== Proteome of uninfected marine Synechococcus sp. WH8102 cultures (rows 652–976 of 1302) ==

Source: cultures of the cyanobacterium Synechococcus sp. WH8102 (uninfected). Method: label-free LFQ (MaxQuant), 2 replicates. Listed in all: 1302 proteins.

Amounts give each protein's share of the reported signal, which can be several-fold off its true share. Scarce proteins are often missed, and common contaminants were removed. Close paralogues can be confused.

gi|499441736 (lactoylglutathione lyase): 120 ppm; gi|755154475 (KR domain-containing protein): 120 ppm; gi|499440214 (DUF3038 domain-containing protein): 120 ppm; gi|499441389 (hypothetical protein): 120 ppm; gi|499441648 (DUF3172 domain-containing protein): 110 ppm; gi|499439821 (multidrug ABC transporter): 110 ppm; gi|499441610 (TIGR01777 family protein): 110 ppm; gi|499439443 (UDP-N-acetylmuramate--L-alanine ligase): 110 ppm; gi|499441489 (Peptide chain release factor 1): 110 ppm; gi|755154628 (ABC transporter ATP-binding protein): 110 ppm; gi|499440906 (hypothetical protein): 110 ppm; gi|499441011 (phycobiliprotein lyase): 110 ppm; gi|499440528 (cobalamin biosynthesis protein CobW): 110 ppm; gi|499441440 (putative glutamate--cysteine ligase): 110 ppm; gi|499440261 (glucosylglycerol 3-phosphatase): 110 ppm; gi|499440777 (hypothetical protein): 110 ppm; gi|499439732 (SufS family cysteine desulfurase): 110 ppm.
gi|499441446 (hypothetical protein): 110 ppm; gi|499439569 (cation:proton antiporter): 110 ppm; gi|499439573 (FAD-binding oxidoreductase): 110 ppm; gi|499440596 (Methionyl-tRNA formyltransferase): 110 ppm; gi|499439755 (phage holin family protein): 110 ppm; gi|499441175 (DUF2854 domain-containing protein): 110 ppm; gi|499441738 (AarF/ABC1/UbiB kinase family protein): 110 ppm; gi|499439904 (ferredoxin): 110 ppm; gi|499439540 (DNA-binding response regulator): 110 ppm; gi|499439858 (N-acetylneuraminate synthase): 110 ppm; gi|499441314 (hypothetical protein): 100 ppm; gi|755152877 (KpsF/GutQ family sugar-phosphate isomerase): 100 ppm; gi|755154324 (hypothetical protein): 100 ppm; gi|755153042 (hypothetical protein): 100 ppm; gi|499441063 (hypothetical protein): 100 ppm; gi|499440326 (sodium:proton antiporter): 100 ppm; gi|499440571 (putative selenate ABC transporter substrate-binding protein): 100 ppm.
gi|33632989 (ABC transporter possibly for trehalose/maltose, ATP binding component): 100 ppm; gi|499440697 (hypothetical protein): 100 ppm; gi|499440270 (hypothetical protein): 100 ppm; gi|755153910 (DNA-binding protein): 99 ppm; gi|499440947 (DUF3136 domain-containing protein): 97 ppm; gi|499440665 (S-methyl-5-thioadenosine phosphorylase): 97 ppm; gi|81574817 (Pyridoxine 5-phosphate synthase): 97 ppm; gi|499439651 (HlyC/CorC family transporter): 97 ppm; gi|499440348 (DNA-binding response regulator): 96 ppm; gi|499439650 (orotate phosphoribosyltransferase): 96 ppm; gi|499441319 (ABC transporter ATP-binding protein): 96 ppm; gi|499441739 (hypothetical protein): 96 ppm; gi|81573829 (Shikimate kinase): 96 ppm; gi|499440133 (Nif11-like leader peptide family natural product precursor): 95 ppm; gi|499440297 (hypothetical protein): 95 ppm; gi|499440820 (DUF1348 domain-containing protein): 95 ppm; gi|499440233 (ribosome silencing factor): 94 ppm.
gi|499441877 (hypothetical protein): 94 ppm; gi|755154353 (hypothetical protein): 93 ppm; gi|499441547 (RND transporter): 93 ppm; gi|499439909 (NAD+ synthase): 92 ppm; gi|499440486 (lipid ABC transporter permease): 92 ppm; gi|499440208 (HAMP domain-containing protein): 92 ppm; gi|499440458 (protein translocase subunit SecF): 91 ppm; gi|33638860 (hypothetical): 91 ppm; gi|499440032 (adenosylmethionine--8-amino-7-oxononanoate transaminase): 91 ppm; gi|499441084 (Probable malate:quinone oxidoreductase): 91 ppm; gi|499439542 (hypothetical protein): 91 ppm; gi|499439810 (capsule polysaccharide transporter): 90 ppm; gi|499441134 (aldehyde oxygenase (deformylating)): 90 ppm; gi|499439633 (thioredoxin family protein): 89 ppm; gi|499440602 (UbiX family flavin prenyltransferase): 88 ppm; gi|33639486 (conserved hypothetical protein): 88 ppm; gi|499439856 (aminotransferase DegT): 88 ppm.
gi|499439618 (rubredoxin): 87 ppm; gi|499440808 (cytochrome P450): 87 ppm; gi|33633469 (conserved hypothetical protein): 87 ppm; gi|499440191 (gfo/Idh/MocA family oxidoreductase): 86 ppm; gi|499441872 (hypothetical protein): 86 ppm; gi|499439498 (glycosyl transferase): 86 ppm; gi|499439652 (gfo/Idh/MocA family oxidoreductase): 86 ppm; gi|499441829 (urea ABC transporter permease subunit UrtC): 85 ppm; gi|755153428 (hypothetical protein): 85 ppm; gi|499440467 (tRNA 2-selenouridine(34) synthase MnmH): 85 ppm; gi|499440232 (DUF3318 domain-containing protein): 85 ppm; gi|499441128 (multidrug transporter): 83 ppm; gi|499440769 (hypothetical protein): 83 ppm; gi|499439625 (magnesium chelatase ATPase subunit D): 83 ppm; gi|499441606 (iron-sulfur cluster assembly accessory protein): 83 ppm; gi|33632569 (conserved hypothetical): 82 ppm; gi|499439803 (hypothetical protein): 82 ppm.
gi|33639635 (formyltetrahydrofolate deformylase): 82 ppm; gi|499439965 (peptide-methionine (S)-S-oxide reductase): 82 ppm; gi|755154512 (RNA methyltransferase): 82 ppm; gi|499440207 (polyphosphate kinase 2): 81 ppm; gi|499441761 (pirin family protein): 81 ppm; gi|499440844 (hypothetical protein): 81 ppm; gi|499441786 (dioxygenase): 81 ppm; gi|755153191 (pyrroline-5-carboxylate reductase): 81 ppm; gi|33632511 (two-component response regulator): 81 ppm; gi|499441348 (FAD-dependent oxidoreductase): 81 ppm; gi|499439501 (hypothetical protein): 81 ppm; gi|499440704 (ATP-dependent Clp protease ClpS): 81 ppm; gi|755154553 (Guanylate kinase): 81 ppm; gi|499439649 (hypothetical protein): 80 ppm; gi|499439950 (methyltransferase domain-containing protein): 80 ppm; gi|499441638 ([acyl-carrier-protein] S-malonyltransferase): 80 ppm; gi|755154681 (DUF3134 domain-containing protein): 80 ppm.
gi|499441568 (DUF2973 domain-containing protein): 80 ppm; gi|499441375 (ferredoxin): 80 ppm; gi|499441003 (bifunctional riboflavin kinase/FAD synthetase): 80 ppm; gi|499441309 (glycine/betaine ABC transporter ATP-binding protein): 79 ppm; gi|499440620 (hypothetical protein): 79 ppm; gi|499440652 (DUF1995 domain-containing protein): 79 ppm; gi|499439848 (polysaccharide deacetylase): 78 ppm; gi|499440409 (carbon-nitrogen hydrolase family protein): 78 ppm; gi|499440140 (HD family phosphohydrolase): 78 ppm; gi|499440879 (DUF1824 domain-containing protein): 78 ppm; gi|499439539 (sugar-binding protein): 77 ppm; gi|33632163 (possible glycosyltransferase): 77 ppm; gi|499441577 (inositol phosphatase): 77 ppm; gi|499441760 (NADPH-dependent oxidoreductase): 76 ppm; gi|33632525 (putative dihydropteroate synthase): 76 ppm; gi|499439805 (hypothetical protein): 76 ppm; gi|499439761 (hypothetical protein): 75 ppm.
gi|499441362 (PDZ domain-containing protein): 75 ppm; gi|499439807 (hypothetical protein): 75 ppm; gi|499439924 (hypothetical protein): 75 ppm; gi|499440550 (peptide chain release factor 3): 75 ppm; gi|499440909 (DNA-directed RNA polymerase sigma-70 factor): 75 ppm; gi|499441452 (prephenate dehydrogenase/arogenate dehydrogenase family protein): 74 ppm; gi|499440425 (DUF3288 domain-containing protein): 74 ppm; gi|499441823 (mannosyl-3-phosphoglycerate phosphatase-related protein): 74 ppm; gi|499441517 (hypothetical protein): 74 ppm; gi|499441458: 74 ppm; gi|499441107 (CO2 hydration protein): 74 ppm; gi|499441522 (Lipoyl synthase 1): 73 ppm; gi|499440212 (hypothetical protein): 73 ppm; gi|499440728 (molecular chaperone DnaJ): 73 ppm; gi|33633216 (conserved hypothetical protein): 73 ppm; gi|499441174 (hypothetical protein): 73 ppm; gi|33632659 (conserved hypothetical protein): 72 ppm.
gi|33633165 (conserved hypothetical protein): 72 ppm; gi|499441015 (membrane protein): 70 ppm; gi|499440244 (amino acid ABC transporter ATP-binding protein): 70 ppm; gi|755154137 (RNA polymerase sigma factor, RpoD/SigA family): 70 ppm; gi|499439890 (HEPN domain-containing protein): 70 ppm; gi|499440075 (S-adenosylmethionine:tRNA ribosyltransferase-isomerase): 70 ppm; gi|499440651 (DUF4330 domain-containing protein): 70 ppm; gi|38605162 (Ribosomal protein L11 methyltransferase): 70 ppm; gi|499441255 (cytochrome c oxidase subunit II): 70 ppm; gi|499441185 (carboxypeptidase M32): 70 ppm; gi|499440022 (sodium:proline symporter): 70 ppm; gi|499441238 (precorrin-4 C(11)-methyltransferase): 69 ppm; gi|499441641 (tRNA (adenosine(37)-N6)-threonylcarbamoyltransferase complex dimerization subunit type 1 TsaB): 69 ppm; gi|499441329 (hypothetical protein): 69 ppm; gi|499441555 (phosphoadenylyl-sulfate reductase): 69 ppm; gi|499440675 (inositol monophosphatase): 68 ppm; gi|499439733 (S9 family peptidase): 68 ppm.
gi|499440522 (CIA30 family protein): 68 ppm; gi|499440802 (hypothetical protein): 68 ppm; gi|499439684 (DUF3084 domain-containing protein): 68 ppm; gi|54036131 (Circadian clock protein KaiA): 67 ppm; gi|499440920 (DUF3007 domain-containing protein): 67 ppm; gi|499440037 (8-amino-7-oxononanoate synthase): 67 ppm; gi|499440197 (mechanosensitive ion channel family protein): 67 ppm; gi|499439571 (alpha/beta hydrolase): 66 ppm; gi|755153921 (VOC family protein): 66 ppm; gi|755153098 (hypothetical protein): 65 ppm; gi|499440048 (glycosyltransferase family 2 protein): 65 ppm; gi|33632658 (hypothetical): 64 ppm; gi|499440526 (uracil phosphoribosyltransferase): 64 ppm; gi|71153644 (Thiazole synthase): 64 ppm; gi|499439811 (beta-ketoacyl-[acyl-carrier-protein] synthase family protein): 64 ppm; gi|499441325 (endonuclease MutS2): 64 ppm; gi|499441286 (hypothetical protein): 63 ppm.
gi|499439445 (thiamine-phosphate kinase): 63 ppm; gi|499440554 (33 kDa chaperonin): 63 ppm; gi|33639297 (hypothetical): 62 ppm; gi|499441234 (DUF3067 domain-containing protein): 62 ppm; gi|755154242 (RNA methyltransferase): 62 ppm; gi|499440165 (cupin fold metalloprotein, WbuC family): 62 ppm; gi|499440336 (TIGR00159 family protein): 62 ppm; gi|499439976 (Orotidine 5-phosphate decarboxylase): 62 ppm; gi|81574030 (Dimethylglycine N-methyltransferase): 61 ppm; gi|499440840 (hypothetical protein): 61 ppm; gi|33632300 (putative phosphorylase kinase): 61 ppm; gi|499440834 (hypothetical protein): 61 ppm; gi|499440513 (LPS export ABC transporter ATP-binding protein): 61 ppm; gi|499441413 (phycobiliprotein lyase): 61 ppm; gi|81574322 (Dihydroorotase): 61 ppm; gi|499441540 (ATP-dependent Clp protease adapter ClpS): 60 ppm; gi|499439561 (Ribosome maturation factor RimM): 60 ppm.
gi|499440729 (nucleotidyltransferase domain-containing protein): 60 ppm; gi|499440741 (metal ABC transporter substrate-binding protein): 60 ppm; gi|499440738 (glycerol acyltransferase): 60 ppm; gi|499440254 (lytic transglycosylase): 59 ppm; gi|499440630 (molecular chaperone DnaJ): 59 ppm; gi|499439859 (UDP-N-acetylglucosamine 2-epimerase (hydrolyzing)): 59 ppm; gi|499441665 (phosphohistidine phosphatase): 59 ppm; gi|499440325 (ABC transporter ATP-binding protein): 59 ppm; gi|499440102 (sodium-dependent transporter): 58 ppm; gi|499439700 (hypothetical protein): 58 ppm; gi|499440229 (alanine:cation symporter family protein): 58 ppm; gi|499441053 (glycosyltransferase family 4 protein): 58 ppm; gi|499439631 (deoxyribodipyrimidine photo-lyase): 58 ppm; gi|499441419 (HEAT repeat domain-containing protein): 58 ppm; gi|499441036 (pentapeptide repeat-containing protein): 57 ppm; gi|499439473 (SpoIID/LytB domain-containing protein): 57 ppm; gi|499441346 (glycoside hydrolase family 13 protein): 57 ppm.
gi|499439668 (cytochrome-c oxidase): 57 ppm; gi|499441239 (transcriptional regulator): 57 ppm; gi|499439607 (glycosyl transferase family 1): 57 ppm; gi|755154567 (glycosyltransferase family 39 protein): 57 ppm; gi|499441854 (hypothetical protein): 57 ppm; gi|499440712 (TPM domain-containing protein): 57 ppm; gi|499441106 (pterin-4-alpha-carbinolamine dehydratase): 57 ppm; gi|499440839 (DUF2130 domain-containing protein): 56 ppm; gi|499441435 (MRP family ATP-binding protein): 56 ppm; gi|499441145 (class I SAM-dependent methyltransferase): 56 ppm; gi|499441675 (N-acetylglucosamine-6-phosphate deacetylase): 56 ppm; gi|33633175 (Putative Riboflavin synthase alpha chain): 55 ppm; gi|499441910 (esterase): 55 ppm; gi|499440240 (SulP family inorganic anion transporter): 54 ppm; gi|499441491 (alanine racemase): 54 ppm; gi|499441811 (agmatinase): 54 ppm; gi|499439623 (peptidase S16): 54 ppm.
gi|499441589 (DUF4346 domain-containing protein): 54 ppm; gi|499439809 (capsular polysaccharide biosynthesis protein): 54 ppm; gi|499440349 (sensor histidine kinase): 53 ppm; gi|499440387 (tetratricopeptide repeat protein): 53 ppm; gi|499439747 (hypothetical protein): 53 ppm; gi|499441574 (DUF2834 domain-containing protein): 52 ppm; gi|499441649 (LysR family transcriptional regulator): 52 ppm; gi|499440433 (DNA polymerase III subunit alpha): 52 ppm; gi|33632176 (Putative fructokinase): 52 ppm; gi|499439864 (glycosyl transferase): 52 ppm; gi|499439585 (ABC transporter ATP-binding protein): 52 ppm; gi|499440530 (light-dependent protochlorophyllide oxido-reductase): 52 ppm; gi|499440015 (TatD family deoxyribonuclease): 52 ppm; gi|33633312 (conserved hypothetical protein CpeS): 51 ppm; gi|499440553 (hypothetical protein): 51 ppm; gi|499441228 (high light inducible protein): 51 ppm; gi|499441457 (haloacid dehalogenase): 51 ppm.
gi|755153186 (DUF1823 domain-containing protein): 51 ppm; gi|33632269 (conserved hypothetical protein): 51 ppm; gi|499440882 (NAD(P)H-quinone oxidoreductase subunit 4): 51 ppm; gi|499440795 (hypothetical protein): 50 ppm; gi|499439808 (acylneuraminate cytidylyltransferase family protein): 50 ppm; gi|33639315 (putative glycolate oxidase subunit GlcD): 50 ppm; gi|499440063 (YggS family pyridoxal phosphate-dependent enzyme): 49 ppm; gi|499441013: 49 ppm; gi|499439419 (hypothetical protein): 49 ppm; gi|499439546 (hypothetical protein): 49 ppm; gi|499439956 (PAS domain-containing sensor histidine kinase): 49 ppm; gi|499439675 (3-isopropylmalate dehydratase small subunit): 49 ppm; gi|499440332 (DUF952 domain-containing protein): 49 ppm; gi|499441135 (creatininase): 49 ppm; gi|499439610 (SDR family NAD-dependent epimerase/dehydratase): 49 ppm; gi|499440302 (carotene isomerase): 49 ppm; gi|499440407 (UbiD family decarboxylase): 49 ppm.
gi|499441683 (glycosyl transferase): 48 ppm; gi|499440687 (polysaccharide pyruvyl transferase CsaB): 48 ppm; gi|499439612 (NAD-dependent epimerase): 48 ppm; gi|499439975 (type II toxin-antitoxin system prevent-host-death family antitoxin): 48 ppm; gi|499441532 (ATP-dependent protease): 47 ppm; gi|499439912 (DUF21 domain-containing protein): 47 ppm; gi|499440251 (homoserine O-succinyltransferase): 47 ppm; gi|499439964 (lipid-A-disaccharide synthase): 46 ppm; gi|499440088 (methyltransferase domain-containing protein): 46 ppm; gi|499440949 (hypothetical protein): 46 ppm; gi|499441713 (bifunctional (p)ppGpp synthetase/guanosine-3,5-bis(diphosphate) 3-pyrophosphohydrolase): 46 ppm; gi|33639001 (predicted acyl esterase (COG2936)): 46 ppm; gi|499439632 (DegT/DnrJ/EryC1/StrS family aminotransferase): 46 ppm; gi|33639125 (PhoH-like phosphate starvation-inducible protein): 46 ppm; gi|499439594 (sulfotransferase): 45 ppm; gi|499440942 (ATP phosphoribosyltransferase): 45 ppm; gi|499440482 (DUF3148 domain-containing protein): 45 ppm.
gi|499440069 (2-deoxyribose-5-phosphate aldolase): 45 ppm; gi|499439987 (ABC transporter permease): 45 ppm; gi|499441165 (inorganic pyrophosphatase): 44 ppm; gi|499439725 (phycobiliprotein lyase): 44 ppm; gi|499439846 (Putative imidazole glycerol phosphate synthase subunit hisF2): 44 ppm; gi|499440659 (signal protein PDZ): 44 ppm; gi|499440142 (hypothetical protein): 44 ppm; gi|499441787 (hypothetical protein): 44 ppm; gi|499439630 (NUDIX hydrolase): 44 ppm; gi|499440364 (NAD(P)-dependent oxidoreductase): 43 ppm; gi|755153481 (hypothetical protein): 43 ppm; gi|62901007 (Putative pre-16S rRNA nuclease): 43 ppm; gi|499440416 (peroxiredoxin): 43 ppm; gi|499439433 (peptide-methionine (R)-S-oxide reductase): 43 ppm; gi|499440159 (hypothetical protein): 43 ppm; gi|499440166 (DUF296 domain-containing protein): 42 ppm; gi|499441810 (Polyamine aminopropyltransferase): 42 ppm.
gi|499439958 (hypothetical protein): 42 ppm; gi|1180291854 (LPS export ABC transporter periplasmic protein LptC): 42 ppm; gi|755154169 (AarF/ABC1/UbiB kinase family protein): 42 ppm; gi|499440716 (quinolinate synthase NadA): 41 ppm; gi|499440308 (BolA family transcriptional regulator): 41 ppm; gi|499440365 (LytR family transcriptional regulator): 41 ppm; gi|499441570 (ATP-dependent helicase HrpB): 41 ppm; gi|499441558 (SLC13 family permease): 41 ppm; gi|499440019 (high light inducible protein): 41 ppm; gi|499440335 (Isoprenyl transferase): 40 ppm; gi|499441202 (hypothetical protein): 40 ppm; gi|755154655 (divalent metal cation transporter): 40 ppm; gi|499441387 (hypothetical protein): 40 ppm; gi|499440653 (cysteine desulfurase): 40 ppm; gi|499441271 (aspartate aminotransferase): 40 ppm; gi|755154641 (nicotinate-nucleotide diphosphorylase (carboxylating)): 40 ppm; gi|499440103 (hypothetical protein): 39 ppm.
gi|499440483 (insulinase family protein): 39 ppm; gi|499439854 (acylneuraminate cytidylyltransferase family protein): 39 ppm; gi|499441704 (type 1 glutamine amidotransferase): 39 ppm; gi|755153766 (ParA family protein): 39 ppm; gi|499441844 (urea transporter): 39 ppm; gi|499440699 (ABC transporter permease): 38 ppm; gi|499441409 (DUF2656 domain-containing protein): 38 ppm; gi|755154126 (hypothetical protein): 38 ppm; gi|499439710 (DUF2555 domain-containing protein): 38 ppm; gi|499441260 (bifunctional nuclease family protein): 38 ppm; gi|499440514 (YjgP/YjgQ family permease): 38 ppm; gi|499441072 (bifunctional demethylmenaquinone methyltransferase/2-methoxy-6-polyprenyl-1,4-benzoquinol methylase UbiE): 38 ppm; gi|499441650 (membrane protein): 38 ppm; gi|499439879 (HEPN domain-containing protein): 38 ppm; gi|499440424 (ABC transporter ATP-binding protein): 38 ppm; gi|33638672 (hypothetical): 38 ppm; gi|33638862 (conserved hypothetical protein): 38 ppm.
gi|499440642 (PHP domain-containing protein): 38 ppm; gi|755154239 (iron-sulfur cluster biosynthesis transcriptional regulator SufR): 37 ppm.